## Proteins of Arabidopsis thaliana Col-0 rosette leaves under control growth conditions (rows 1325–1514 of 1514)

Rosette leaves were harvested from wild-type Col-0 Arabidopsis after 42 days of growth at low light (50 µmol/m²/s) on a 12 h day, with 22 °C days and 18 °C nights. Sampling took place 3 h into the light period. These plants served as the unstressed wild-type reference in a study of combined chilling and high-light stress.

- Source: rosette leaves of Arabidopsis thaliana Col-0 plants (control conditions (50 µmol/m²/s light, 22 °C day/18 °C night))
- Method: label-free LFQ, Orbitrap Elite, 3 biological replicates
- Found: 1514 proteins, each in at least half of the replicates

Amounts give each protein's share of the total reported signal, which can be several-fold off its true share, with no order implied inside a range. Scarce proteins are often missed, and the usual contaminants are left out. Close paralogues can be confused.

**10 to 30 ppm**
4CLL7 (4-coumarate--CoA ligase-like 7) [Q9M0X9]; AAE7 (Acetate/butyrate--CoA ligase AAE7, peroxisomal) [Q8VZF1]; ABCF1 (ABC transporter F family member 1) [Q9FJH6]; ACBP4 (Acyl-CoA-binding domain-containing protein 4) [Q9MA55]; AHASS1 (Acetolactate synthase small subunit 1, chloroplastic) [Q93YZ7]; AKHSDH1 (Bifunctional aspartokinase/homoserine dehydrogenase 1, chloroplastic) [Q9SA18]; ANN4 (Annexin D4) [Q9ZVJ6]; APM1 (Aminopeptidase M1) [Q8VZH2]; APXT (L-ascorbate peroxidase T, chloroplastic) [Q42593]; ARD4 (Acireductone dioxygenase 4) [Q8H185]; ARGAH1 (Arginase 1, mitochondrial) [P46637]; AT1G03230.1 (Eukaryotic aspartyl protease family protein); At1g04850 (ubiquitin-associated (UBA)/TS-N domain-containing protein) [AT1G04850]; At1g05350 (Ubiquitin-like modifier-activating enzyme 5) [O23034]; AT1G06460.1 (alpha-crystallin domain 32.1); At1g15470 (Transducin/WD40 repeat-like superfamily protein) [AT1G15470]; AT1G15820.1 (light harvesting complex photosystem II subunit 6); At1g21660 (Chaperone DnaJ-domain superfamily protein) [AT1G21660]; At1g26160 (Metal-dependent phosphohydrolase) [AT1G26160]; At1g32220 (Uncharacterized protein At1g32220, chloroplastic) [Q9FVR6]; AT1G69250 (Nuclear transport factor 2 (NTF2) family protein with RNA binding (RRM-RBD-RNP motifs) domain); AT2G04650 (ADP-glucose pyrophosphorylase family protein).
At2g28790 (Pathogenesis-related thaumatin superfamily protein) [AT2G28790]; At2g31390/At1g06030/At1g06020 (Probable fructokinase-1) [Q9SID0]; At2g33220/MEE4 (NADH dehydrogenase [ubiquinone] 1 alpha subcomplex subunit 13-B) [O49313]; At2g33410 (RNA-binding (RRM/RBD/RNP motifs) family protein) [AT2G33410]; At2g34160 (Uncharacterized protein At2g34160) [O22969]; At2g37240 (Thioredoxin-like protein AAED1, chloroplastic) [Q9ZUU2]; At2g37400 (Tetratricopeptide repeat (TPR)-like superfamily protein) [AT2G37400]; AT2G47640 (Small nuclear ribonucleoprotein family protein); At3g05070 (At3g05070) [AT3G05070]; AT3G05090.2 (Transducin/WD40 repeat-like superfamily protein); At3g05500 (REF/SRPP-like protein At3g05500) [Q9MA63]; At3g12260 (NADH dehydrogenase [ubiquinone] 1 alpha subcomplex subunit 6) [Q9LHI0]; At3g15090 (GroES-like zinc-binding alcohol dehydrogenase family protein) [AT3G15090]; AT3G16760 (Tetratricopeptide repeat (TPR)-like superfamily protein); At3g28220 (TRAF-like family protein) [AT3G28220]; At3g58180 (Deoxyhypusine hydroxylase) [Q94JW0]; At3g58600 (Adaptin ear-binding coat-associated protein 1 NECAP-1) [AT3G58600]; At3g62110 (Pectin lyase-like superfamily protein) [AT3G62110]; At4g02580 (NADH dehydrogenase [ubiquinone] flavoprotein 2, mitochondrial) [O22769]; At4g03150 (unknown protein) [AT4G03150]; At4g10480 (Nascent polypeptide-associated complex subunit alpha-like protein 4) [Q9SZY1]; At4g20830 (Berberine bridge enzyme-like 19) [Q9SVG4].
At5g02940 (Putative ion channel POLLUX-like 1) [Q8VZM7]; At5g03430 (phosphoadenosine phosphosulfate (PAPS) reductase family protein) [AT5G03430]; AT5G04830 (Nuclear transport factor 2 (NTF2) family protein); AT5G11480.1 (P-loop containing nucleoside triphosphate hydrolases superfamily protein); AT5G11500 (unknown protein); At5g12940 (Leucine-rich repeat (LRR) family protein) [AT5G12940]; At5g22620 (Probable 2-carboxy-D-arabinitol-1-phosphatase) [Q9FNJ9]; At5g26710 (Glutamate--tRNA ligase, cytoplasmic) [O82462]; AT5G37360.1 (unknown protein); AT5G40490.1 (RNA-binding (RRM/RBD/RNP motifs) family protein); At5g42100 (Glucan endo-1,3-beta-glucosidase 10) [Q9FHX5]; At5g42220 (Ubiquitin-like superfamily protein) [AT5G42220]; At5g44320 (Eukaryotic translation initiation factor 3 subunit 7 (eIF-3)) [AT5G44320]; At5g55070/At4g26910 (Dihydrolipoyllysine-residue succinyltransferase component of 2-oxoglutarate dehydrogenase complex 1, mitochondrial) [Q9FLQ4]; AT5G56350.1 (Pyruvate kinase family protein); At5g57330 (Galactose mutarotase-like superfamily protein) [AT5G57330]; AT5G57860.3 (Ubiquitin-like superfamily protein); AT5G58005 (Cytochrome c oxidase, subunit Vib family protein); At5g63180 (Probable pectate lyase 22) [Q93Z25]; ATJ2 (Chaperone protein dnaJ 2) [P42825]; BCA5 (Beta carbonic anhydrase 5, chloroplastic) [Q94CE3]; BFRUCT3 (Acid beta-fructofuranosidase 3, vacuolar) [Q43348].
BRN1 (RNA-binding protein BRN1) [Q8LFS6]; BRO1 (Vacuolar-sorting protein BRO1) [F4HXZ1]; BTF3 (Basic transcription factor 3) [Q9SMW7]; CCaP2 (Cytosolic calcium-binding protein 2) [O65370]; CCR1 (Cinnamoyl-CoA reductase 1) [Q9S9N9]; COX5B-1 (Cytochrome c oxidase subunit 5b-1, mitochondrial) [Q9LW15]; CPFTSY (Cell division protein FtsY homolog, chloroplastic) [O80842]; CPN60B4 (Chaperonin 60 subunit beta 4, chloroplastic) [Q9C667]; CSN4 (COP9 signalosome complex subunit 4) [Q8L5U0]; CuAOalpha2/CuAOalpha3/CEP12 (Amine oxidase [copper-containing] alpha 2, peroxisomal) [F4IAX0]; CXE5 (Probable carboxylesterase 5) [Q9FX94]; CYSD1 (Bifunctional L-3-cyanoalanine synthase/cysteine synthase D1) [Q9S6Z7]; CYTB5-D (Cytochrome B5 isoform D) [Q9ZWT2]; DBP (Remorin) [O80837]; DHS1 (Phospho-2-dehydro-3-deoxyheptonate aldolase 1, chloroplastic) [P29976]; DRP1E (Phragmoplastin DRP1E) [Q9FNX5]; DSK2A (Ubiquitin domain-containing protein DSK2a) [Q9SII9]; DTC (Mitochondrial dicarboxylate/tricarboxylate transporter DTC) [Q9C5M0]; EMB2768 (Tyrosine--tRNA ligase, chloroplastic/mitochondrial) [Q9M876]; ETFB (Electron transfer flavoprotein subunit beta, mitochondrial) [Q9LSW8]; FAHD1/FAHD2 (Oxaloacetate tautomerase FAHD1, mitochondrial) [Q93ZE5]; FDC2 (Ferredoxin C 2, chloroplastic) [Q9C7Y4].
FER3 (Ferritin-3, chloroplastic) [Q9LYN2]; FHY1 (Flavin mononucleotide hydrolase 1, chloroplatic) [Q84VZ1]; FIS1A (Mitochondrial fission 1 protein A) [Q9M1J1]; FKBP20-1 (Peptidyl-prolyl cis-trans isomerase FKBP20-1) [Q9M2S7]; FLOT1 (Flotillin-like protein 1) [Q501E6]; FLU (Protein FLUORESCENT IN BLUE LIGHT, chloroplastic) [Q940U6]; GET3B (ATPase GET3B) [A1L4Y1]; GGR (Heterodimeric geranylgeranyl pyrophosphate synthase small subunit, chloroplastic) [Q39108]; GLCNAC1PUT2/GLCNAC1PUT1 (UDP-N-acetylglucosamine diphosphorylase 2) [O64765]; GLL23 (Inactive GDSL esterase/lipase-like protein 23) [Q8W4H8]; GSDA (Guanosine deaminase) [Q94BU8]; GSH2 (Glutathione synthetase, chloroplastic) [P46416]; HEMA1 (Glutamyl-tRNA reductase 1, chloroplastic) [P42804]; HISN2 (Histidine biosynthesis bifunctional protein hisIE, chloroplastic) [O82768]; HSP70-2/HSP70-18 (Heat shock 70 kDa protein 2) [P22954]; HY2 (Phytochromobilin:ferredoxin oxidoreductase, chloroplastic) [Q9SR43]; IMPA1 (Importin subunit alpha-1) [Q96321]; IPP2 (Isopentenyl-diphosphate Delta-isomerase II, chloroplastic) [Q42553]; ISA3 (Isoamylase 3, chloroplastic) [Q9M0S5]; LACS6 (Long chain acyl-CoA synthetase 6, peroxisomal) [Q8LPS1]; LHCB4.1 (Chlorophyll a-b binding protein CP29.1, chloroplastic) [Q07473]; LIP2 (Octanoyltransferase LIP2, mitochondrial) [Q9SXP7].
LOG8 (Cytokinin riboside 5'-monophosphate phosphoribohydrolase LOG8) [Q84MC2]; LPA3 (Protein LPA3) [Q8H0W0]; LTO1 (Thiol-disulfide oxidoreductase LTO1) [Q8L540]; LUT2 (Lycopene epsilon cyclase, chloroplastic) [Q38932]; MAP1A (Methionine aminopeptidase 1A) [Q9SLN5]; MCCA (Methylcrotonoyl-CoA carboxylase subunit alpha, mitochondrial) [Q42523]; MSBP1 (Membrane steroid-binding protein 1) [Q9XFM6]; MTHFR2 (Methylenetetrahydrofolate reductase (NADH) 2) [O80585]; NAA10 (N-terminal acetyltransferase A complex catalytic subunit NAA10) [Q9FKI4]; NAA15 (N-terminal acetyltransferase A complex auxiliary subunit NAA15) [Q8VZM1]; NQR (NADPH:quinone oxidoreductase) [Q9LK88]; NRPB3 (DNA-directed RNA polymerases II, IV and V subunit 3) [Q39211]; OEP24B (Outer envelope pore protein 24B, chloroplastic) [Q8H0Y1]; OEP64 (Outer envelope protein 64, chloroplastic) [Q9LVH5]; ORRM6 (Organelle RRM domain-containing protein 6, chloroplastic) [Q9FX45]; OVA7 (Serine--tRNA ligase, chloroplastic/mitochondrial) [Q8RWT8]; PAD2 (Proteasome subunit alpha type-7-B) [O24616]; PAT (Bifunctional aspartate aminotransferase and glutamate/aspartate-prephenate aminotransferase) [Q9SIE1]; PCNA (Proliferating cellular nuclear antigen 1) [Q9M7Q7]; PDS (15-cis-phytoene desaturase, chloroplastic/chromoplastic) [Q07356]; PER47 (Peroxidase 47) [Q9SZB9]; PFD1 (Prefoldin subunit 1) [Q94AF7].
PGDH2 (D-3-phosphoglycerate dehydrogenase 2, chloroplastic) [O04130]; PKP3 (Plastidial pyruvate kinase 3, chloroplastic) [Q93Z53]; PME44/PME32 (Probable pectinesterase/pectinesterase inhibitor 44) [Q9SMY7]; PP16-2 (16 kDa phloem protein 2) [Q9C8S6]; PPC1/PPC3 (Phosphoenolpyruvate carboxylase 1) [Q9MAH0]; PROC1 (Pyrroline-5-carboxylate reductase) [P54904]; PRP19A (Pre-mRNA-processing factor 19 homolog 1) [Q94BR4]; PTP1 (Protein-tyrosine-phosphatase PTP1) [O82656]; PU1 (Pullulanase 1, chloroplastic) [Q8GTR4]; PUR2 (Phosphoribosylamine--glycine ligase, chloroplastic) [P52420]; PYD1 (Dihydropyrimidine dehydrogenase (NADP(+)), chloroplastic) [Q9LVI9]; PYR4 (Dihydroorotase, mitochondrial) [O04904]; RACK1A (Small ribosomal subunit protein RACK1z) [O24456]; RAE1 (Protein RAE1) [Q38942]; RBP47A (Polyadenylate-binding protein RBP47A) [F4I3B3]; RBP47B (Polyadenylate-binding protein RBP47B) [Q0WW84]; RBSK (Ribokinase) [A1A6H3]; RHD3 (Protein ROOT HAIR DEFECTIVE 3) [P93042]; RNP1 (Heterogeneous nuclear ribonucleoprotein 1) [Q8W034]; RPL5A (Large ribosomal subunit protein uL18z) [Q8LBI1]; RPS13 (Small ribosomal subunit protein uS13c) [P42732]; RPT2A/RPT2B (26S proteasome regulatory subunit 4 homolog A) [Q9SZD4].
RPT4A (26S proteasome regulatory subunit 10B homolog A) [Q9SEI3]; SCPL26 (Serine carboxypeptidase-like 26) [Q9ZQQ0]; SOT17 (Cytosolic sulfotransferase 17) [Q9FZ80]; SOX (Sulfite oxidase) [Q9S850]; TH1 (Thiamine biosynthetic bifunctional enzyme TH1, chloroplastic) [Q5M731]; TIF3E1 (Eukaryotic translation initiation factor 3 subunit E) [Q9C5Z3]; TRPA1 (Tryptophan synthase alpha chain) [O22765]; TUBA1 (Tubulin alpha-1 chain) [P11139]; U2A' (U2 small nuclear ribonucleoprotein A') [P43333]; UBA1 (Ubiquitin-activating enzyme E1 1) [P93028]; UBA2C (UBP1-associated protein 2C) [Q9LKA4]; UBP24 (Ubiquitin carboxyl-terminal hydrolase 24) [Q9FPS3]; UEV1C (Ubiquitin-conjugating enzyme E2 variant 1C) [Q9SJ44]; UGT88A1 (UDP-glycosyltransferase 88A1) [Q9LK73]; UROS (Uroporphyrinogen-III synthase, chloroplastic) [O48721]; VHA-a3 (V-type proton ATPase subunit a3) [Q8W4S4]; VTE3 (2-methyl-6-phytyl-1,4-hydroquinone methyltransferase, chloroplastic) [Q9LY74].

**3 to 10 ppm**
AHASS2 (Acetolactate synthase small subunit 2, chloroplastic) [Q9FFF4]; AHP3 (Histidine-containing phosphotransfer protein 3) [Q9SAZ5]; ARD2 (Acireductone dioxygenase 2) [Q8GXE2]; At1g06690 (Uncharacterized oxidoreductase At1g06690, chloroplastic) [Q94A68]; AT1G76140 (Prolyl oligopeptidase family protein); At3g15260 (Probable protein phosphatase 2C 39) [Q9LDA7]; At4g36945 (PLC-like phosphodiesterases superfamily protein) [AT4G36945]; At5g10460 (Haloacid dehalogenase-like hydrolase (HAD) superfamily protein) [AT5G10460]; At5g19050 (alpha/beta-Hydrolases superfamily protein) [AT5G19050]; At5g66470 (GTPase ERA-like, chloroplastic) [Q8VZ74]; FYPP3/FYPP1 (Phytochrome-associated serine/threonine-protein phosphatase 3) [Q9LHE7]; LACS4 (Long chain acyl-CoA synthetase 4) [Q9T0A0]; LARP6B (La-related protein 6B) [O80567]; LHCA3 (Photosystem I chlorophyll a/b-binding protein 3-1, chloroplastic) [Q9SY97]; OHP2 (Light-harvesting complex-like protein OHP2, chloroplastic) [Q9FEC1]; PDF1A (Peptide deformylase 1A, chloroplastic/mitochondrial) [Q9FV53]; RPL6B/RPL6C (Large ribosomal subunit protein eL6y) [Q9C9C6]; TON1A (Protein TONNEAU 1a) [Q9FQ25]; UGE1 (Bifunctional UDP-glucose 4-epimerase and UDP-xylose 4-epimerase 1) [Q42605].